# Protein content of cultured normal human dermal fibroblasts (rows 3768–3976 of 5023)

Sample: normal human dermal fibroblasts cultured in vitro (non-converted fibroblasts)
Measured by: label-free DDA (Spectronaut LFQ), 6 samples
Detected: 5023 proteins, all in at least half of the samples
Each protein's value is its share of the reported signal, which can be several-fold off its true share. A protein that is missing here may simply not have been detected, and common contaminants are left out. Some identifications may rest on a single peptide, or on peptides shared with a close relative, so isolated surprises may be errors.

gene	accession	description	share (ppm)	seen in
LRRC40	Q9H9A6	Leucine-rich repeat-containing protein 40	14	6/6
HSPA12A	O43301	Heat shock 70 kDa protein 12A	14	6/6
RDH13	Q8NBN7	Retinol dehydrogenase 13	14	6/6
TMED8	Q6PL24	Protein TMED8	14	5/6
MPHOSPH8	Q99549	M-phase phosphoprotein 8	14	3/6
POP1	Q99575	Ribonucleases P/MRP protein subunit POP1	14	6/6
FLRT2	O43155	Leucine-rich repeat transmembrane protein FLRT2	14	6/6
MRPS9	P82933	Small ribosomal subunit protein uS9m	14	6/6
STAT5A	P42229	Signal transducer and activator of transcription 5A	14	6/6
TBC1D10B	Q4KMP7	TBC1 domain family member 10B	14	6/6
GOSR1	O95249	Golgi SNAP receptor complex member 1	14	6/6
RFC3	P40938	Replication factor C subunit 3	14	5/6
MTM1	Q13496	Myotubularin	14	6/6
DGLUCY	Q7Z3D6	D-glutamate cyclase, mitochondrial	14	6/6
TPST1	O60507	Protein-tyrosine sulfotransferase 1	14	6/6
TRIP4	Q15650	Activating signal cointegrator 1	14	6/6
MRI1	Q9BV20	Methylthioribose-1-phosphate isomerase	14	6/6
NME3	Q13232	Nucleoside diphosphate kinase 3	14	6/6
RNASEH2B	Q5TBB1	Ribonuclease H2 subunit B	14	6/6
ARHGEF11	O15085	Rho guanine nucleotide exchange factor 11	14	5/6
SLC30A7	Q8NEW0	Zinc transporter 7	14	6/6
MAP3K20	Q9NYL2	Mitogen-activated protein kinase kinase kinase 20	14	6/6
SCARB1	Q8WTV0	Scavenger receptor class B member 1	14	6/6
FAM180A	Q6UWF9	Protein FAM180A	14	6/6
ZC3H4	Q9UPT8	Zinc finger CCCH domain-containing protein 4	14	6/6
ADAM9	Q13443	Disintegrin and metalloproteinase domain-containing protein 9	14	6/6
MRPS17	Q9Y2R5	Small ribosomal subunit protein uS17m	14	6/6
UPF3B	Q9BZI7	Regulator of nonsense transcripts 3B	14	5/6
ALDH3B1	P43353	Aldehyde dehydrogenase family 3 member B1	14	6/6
BCKDHB	P21953	2-oxoisovalerate dehydrogenase subunit beta, mitochondrial	14	5/6
OSBPL5	Q9H0X9	Oxysterol-binding protein-related protein 5	14	6/6
TMEM38B	Q9NVV0	Trimeric intracellular cation channel type B	14	6/6
USP4	Q13107	Ubiquitin carboxyl-terminal hydrolase 4	14	5/6
PTGES	O14684	Prostaglandin E synthase	14	5/6
DIP2B	Q9P265	Disco-interacting protein 2 homolog B	14	6/6
DIS3	Q9Y2L1	Exosome complex exonuclease RRP44	14	6/6
YY1	P25490	Transcriptional repressor protein YY1	14	5/6
ZDHHC5	Q9C0B5	Palmitoyltransferase ZDHHC5	14	6/6
FAM118B	Q9BPY3	Protein FAM118B	14	5/6
RRP12	Q5JTH9	RRP12-like protein	14	6/6
SMC4	Q9NTJ3	Structural maintenance of chromosomes protein 4	14	6/6
ENOSF1	Q7L5Y1	Mitochondrial enolase superfamily member 1	14	6/6
IPO8	O15397	Importin-8	14	6/6
ATXN3	P54252	Ataxin-3	14	6/6
CYTH3	O43739	Cytohesin-3	13	6/6
ZCCHC24	Q8N2G6	Zinc finger CCHC domain-containing protein 24	13	6/6
PHYKPL	Q8IUZ5	5-phosphohydroxy-L-lysine phospho-lyase	13	6/6
PIGG	Q5H8A4	GPI ethanolamine phosphate transferase 2, catalytic subunit	13	6/6
URI1	O94763	Unconventional prefoldin RPB5 interactor 1	13	6/6
ANAPC7	Q9UJX3	Anaphase-promoting complex subunit 7	13	6/6
AFG2A	Q8NB90	ATPase family gene 2 protein homolog A	13	6/6
UCK1	Q9HA47	Uridine-cytidine kinase 1	13	5/6
BAZ1B	Q9UIG0	Tyrosine-protein kinase BAZ1B	13	6/6
ATP1B1	P05026	Sodium/potassium-transporting ATPase subunit beta-1	13	6/6
EXOSC4	Q9NPD3	Exosome complex component RRP41	13	6/6
OARD1	Q9Y530	ADP-ribose glycohydrolase OARD1	13	6/6
STARD3NL	O95772	STARD3 N-terminal-like protein	13	6/6
UBP1	Q9NZI7	Upstream-binding protein 1	13	6/6
SLC16A7	O60669	Monocarboxylate transporter 2	13	4/6
SLC8A1	P32418	Sodium/calcium exchanger 1	13	5/6
DUSP23	Q9BVJ7	Dual specificity protein phosphatase 23	13	6/6
PTGFRN	Q9P2B2	Prostaglandin F2 receptor negative regulator	13	6/6
SCAMP2	O15127	Secretory carrier-associated membrane protein 2	13	6/6
NEDD1	Q8NHV4	Protein NEDD1	13	6/6
PRSS23	O95084	Serine protease 23	13	6/6
VPS26C	O14972	Vacuolar protein sorting-associated protein 26C	13	6/6
CHTOP	Q9Y3Y2	Chromatin target of PRMT1 protein	13	6/6
VTI1A	Q96AJ9	Vesicle transport through interaction with t-SNAREs homolog 1A	13	5/6
SPOCK1	Q08629	Testican-1	13	4/6
EXD2	Q9NVH0	Exonuclease 3'-5' domain-containing protein 2	13	4/6
SMCHD1	A6NHR9	Structural maintenance of chromosomes flexible hinge domain-containing protein 1	13	6/6
HEG1	Q9ULI3	Protein HEG homolog 1	13	6/6
MLPH	Q9BV36	Melanophilin	13	6/6
CDC40	O60508	Pre-mRNA-processing factor 17	13	4/6
ARHGAP12	Q8IWW6	Rho GTPase-activating protein 12	13	6/6
AIFM2	Q9BRQ8	Ferroptosis suppressor protein 1	13	6/6
SLC2A13	Q96QE2	Proton myo-inositol cotransporter	13	6/6
GRWD1	Q9BQ67	Glutamate-rich WD repeat-containing protein 1	13	6/6
LPCAT1	Q8NF37	Lysophosphatidylcholine acyltransferase 1	13	6/6
DARS2	Q6PI48	Aspartate--tRNA ligase, mitochondrial	13	6/6
TMEM41A	Q96HV5	Transmembrane protein 41A	13	3/6
HSPA4L	O95757	Heat shock 70 kDa protein 4L	13	6/6
TSPAN10	Q9H1Z9	Tetraspanin-10	13	5/6
DTNBP1	Q96EV8	Dysbindin	13	6/6
CSNK1D/CSNK1E	P48730	Casein kinase I isoform delta	13	6/6
LRRC8A	Q8IWT6	Volume-regulated anion channel subunit LRRC8A	13	6/6
PARP10	Q53GL7	Protein mono-ADP-ribosyltransferase PARP10	13	6/6
NUDT10/NUDT11	Q8NFP7	Diphosphoinositol polyphosphate phosphohydrolase 3-alpha	13	4/6
KIF1B	O60333	Kinesin-like protein KIF1B	13	6/6
FIBP	O43427	Acidic fibroblast growth factor intracellular-binding protein	13	6/6
SF3B4	Q15427	Splicing factor 3B subunit 4	13	6/6
AVL9	Q8NBF6	Late secretory pathway protein AVL9 homolog	13	5/6
PRP4K	Q13523	Serine/threonine-protein kinase PRP4 homolog	13	6/6
DCTN5	Q9BTE1	Dynactin subunit 5	13	6/6
NFAT5	O94916	Nuclear factor of activated T-cells 5	13	6/6
DNAAF10	Q96MX6	Dynein axonemal assembly factor 10	13	6/6
CASP8	Q14790	Caspase-8	13	6/6
WDR43	Q15061	WD repeat-containing protein 43	13	6/6
DDX24	Q9GZR7	ATP-dependent RNA helicase DDX24	12	6/6
CETN2	P41208	Centrin-2	12	6/6
DSE	Q9UL01	Dermatan-sulfate epimerase	12	3/6
MARCKSL1	P49006	MARCKS-related protein	12	6/6
RNF126	Q9BV68	E3 ubiquitin-protein ligase RNF126	12	6/6
CBL	P22681	E3 ubiquitin-protein ligase CBL	12	6/6
SNX15	Q9NRS6	Sorting nexin-15	12	6/6
GK	P32189	Glycerol kinase	12	4/6
TTC39C	Q8N584	Tetratricopeptide repeat protein 39C	12	6/6
KIF3A	Q9Y496	Kinesin-like protein KIF3A	12	6/6
THOC6	Q86W42	THO complex subunit 6	12	6/6
CST3	P01034	Cystatin-C	12	6/6
NIP7	Q9Y221	60S ribosome subunit biogenesis protein NIP7 homolog	12	5/6
XPNPEP3	Q9NQH7	Xaa-Pro aminopeptidase 3	12	6/6
ARFIP2	P53365	Arfaptin-2	12	6/6
PRXL2B	Q8TBF2	Prostamide/prostaglandin F synthase	12	6/6
VPS52	Q8N1B4	Vacuolar protein sorting-associated protein 52 homolog	12	6/6
METTL13	Q8N6R0	eEF1A lysine and N-terminal methyltransferase	12	6/6
SNX33	Q8WV41	Sorting nexin-33	12	6/6
TMEM87A	Q8NBN3	Transmembrane protein 87A	12	6/6
ABCD1	P33897	ATP-binding cassette sub-family D member 1	12	6/6
PLXDC2	Q6UX71	Plexin domain-containing protein 2	12	5/6
LGALS8	O00214	Galectin-8	12	6/6
TEX2	Q8IWB9	Testis-expressed protein 2	12	6/6
OGFR	Q9NZT2	Opioid growth factor receptor	12	6/6
GLYR1	Q49A26	Cytokine-like nuclear factor N-PAC	12	4/6
HTRA2	O43464	Serine protease HTRA2, mitochondrial	12	6/6
NAV1	Q8NEY1	Neuron navigator 1	12	6/6
RABAC1	Q9UI14	Prenylated Rab acceptor protein 1	12	5/6
LYRM7	Q5U5X0	Complex III assembly factor LYRM7	12	6/6
HEMK2	Q9Y5N5	Methyltransferase HEMK2	12	6/6
PUS1	Q9Y606	Pseudouridylate synthase 1 homolog	12	6/6
NUDT19	A8MXV4	Acyl-coenzyme A diphosphatase NUDT19	12	6/6
TAPBP	O15533	Tapasin	12	6/6
ABCB7	O75027	Iron-sulfur clusters transporter ABCB7, mitochondrial	12	6/6
ZNFX1	Q9P2E3	NFX1-type zinc finger-containing protein 1	12	4/6
COL5A2	P05997	Collagen alpha-2(V) chain	12	6/6
ASAP2	O43150	Arf-GAP with SH3 domain, ANK repeat and PH domain-containing protein 2	12	5/6
KCMF1	Q9P0J7	E3 ubiquitin-protein ligase KCMF1	12	6/6
METTL9	Q9H1A3	Protein-L-histidine N-pros-methyltransferase	12	6/6
VIPAS39	Q9H9C1	Spermatogenesis-defective protein 39 homolog	12	6/6
CDKN2AIP	Q9NXV6	CDKN2A-interacting protein	12	5/6
SART1	O43290	U4/U6.U5 tri-snRNP-associated protein 1	12	6/6
ISOC2	Q96AB3	Isochorismatase domain-containing protein 2	12	5/6
RPA1	P27694	Replication protein A 70 kDa DNA-binding subunit	12	6/6
SCYL2	Q6P3W7	SCY1-like protein 2	12	5/6
PANK4	Q9NVE7	4'-phosphopantetheine phosphatase	12	6/6
MMAA	Q8IVH4	Methylmalonic aciduria type A protein, mitochondrial	12	5/6
PEAK1	Q9H792	Inactive tyrosine-protein kinase PEAK1	12	6/6
PGPEP1	Q9NXJ5	Pyroglutamyl-peptidase 1	12	6/6
NBEAL1	Q6ZS30	Neurobeachin-like protein 1	12	3/6
EMC3	Q9P0I2	ER membrane protein complex subunit 3	12	6/6
GLMN	Q92990	Glomulin	12	6/6
NID1	P14543	Nidogen-1	12	6/6
ARHGAP29	Q52LW3	Rho GTPase-activating protein 29	12	6/6
SPAST	Q9UBP0	Spastin	12	3/6
NAT1	P18440	Arylamine N-acetyltransferase 1	12	6/6
FUCA1	P04066	Tissue alpha-L-fucosidase	12	6/6
FZD2	Q14332	Frizzled-2	12	6/6
ACTA1	A0A804HKV3	Actin alpha 1, skeletal muscle	12	4/6
NT5C3A	Q9H0P0	Cytosolic 5'-nucleotidase 3A	12	6/6
TMX4	Q9H1E5	Thioredoxin-related transmembrane protein 4	12	5/6
ACYP1	P07311	Acylphosphatase-1	12	6/6
NMNAT1	Q9HAN9	Nicotinamide/nicotinic acid mononucleotide adenylyltransferase 1	11	6/6
TBC1D23	Q9NUY8	TBC1 domain family member 23	11	5/6
RNF149	Q8NC42	E3 ubiquitin-protein ligase RNF149	11	5/6
GON7	Q9BXV9	EKC/KEOPS complex subunit GON7	11	3/6
SIDT2	Q8NBJ9	SID1 transmembrane family member 2	11	6/6
TBL3	Q12788	Transducin beta-like protein 3	11	6/6
TFE3	P19532	Transcription factor E3	11	6/6
CHMP4A	Q9BY43	Charged multivesicular body protein 4a	11	5/6
SERPINA10	Q9UK55	Protein Z-dependent protease inhibitor	11	4/6
UTP14A	Q9BVJ6	U3 small nucleolar RNA-associated protein 14 homolog A	11	5/6
AP1S1	P61966	AP-1 complex subunit sigma-1A	11	6/6
SPTLC2	O15270	Serine palmitoyltransferase 2	11	6/6
PPP4C	P60510	Serine/threonine-protein phosphatase 4 catalytic subunit	11	6/6
RAC2	B1AH77	Rac family small GTPase 2	11	6/6
ADO	Q96SZ5	2-aminoethanethiol dioxygenase	11	6/6
NOC2L	Q9Y3T9	Nucleolar complex protein 2 homolog	11	6/6
TCEAL4	Q96EI5	Transcription elongation factor A protein-like 4	11	6/6
TCEAL3	Q969E4	Transcription elongation factor A protein-like 3	11	6/6
SBF1	A0A8I5KR05	SET binding factor 1	11	6/6
HINT3	Q9NQE9	Adenosine 5'-monophosphoramidase HINT3	11	5/6
NUDT1	P36639	Oxidized purine nucleoside triphosphate hydrolase	11	6/6
SRXN1	Q9BYN0	Sulfiredoxin-1	11	6/6
PLCD3	Q8N3E9	1-phosphatidylinositol 4,5-bisphosphate phosphodiesterase delta-3	11	6/6
SLC35A4	L0R6Q1	SLC35A4 upstream open reading frame protein	11	5/6
RPTOR	Q8N122	Regulatory-associated protein of mTOR	11	5/6
EPM2AIP1	Q7L775	EPM2A-interacting protein 1	11	6/6
ABCD4	O14678	Lysosomal cobalamin transporter ABCD4	11	6/6
RABL6	Q3YEC7	Rab-like protein 6	11	6/6
EXOG	Q9Y2C4	Nuclease EXOG, mitochondrial	11	6/6
GOLPH3L	Q9H4A5	Golgi phosphoprotein 3-like	11	6/6
MIOS	Q9NXC5	GATOR2 complex protein MIOS	11	6/6
CLEC11A	Q9Y240	C-type lectin domain family 11 member A	11	6/6
RCC2	Q9P258	Protein RCC2	11	6/6
RPL22L1	Q6P5R6	Ribosomal protein eL22-like	11	6/6
TANK	Q92844	TRAF family member-associated NF-kappa-B activator	11	5/6
FLAD1	Q8NFF5	FAD synthase	11	6/6
CLCN3	P51790	H(+)/Cl(-) exchange transporter 3	11	4/6
NMRK1	Q9NWW6	Nicotinamide riboside kinase 1	11	3/6
NDST1	P52848	Bifunctional heparan sulfate N-deacetylase/N-sulfotransferase 1	11	6/6
WASF1	Q92558	Actin-binding protein WASF1	11	3/6
DRAM2	Q6UX65	DNA damage-regulated autophagy modulator protein 2	11	6/6
TRAPPC5	Q8IUR0	Trafficking protein particle complex subunit 5	11	6/6
NBN	O60934	Nibrin	11	4/6
UXS1	Q8NBZ7	UDP-glucuronic acid decarboxylase 1	11	6/6
SIN3A	Q96ST3	Paired amphipathic helix protein Sin3a	11	4/6
FAT4	Q6V0I7	Protocadherin Fat 4	11	4/6
VAMP4	O75379	Vesicle-associated membrane protein 4	11	5/6
BLOC1S4	Q9NUP1	Biogenesis of lysosome-related organelles complex 1 subunit 4	11	6/6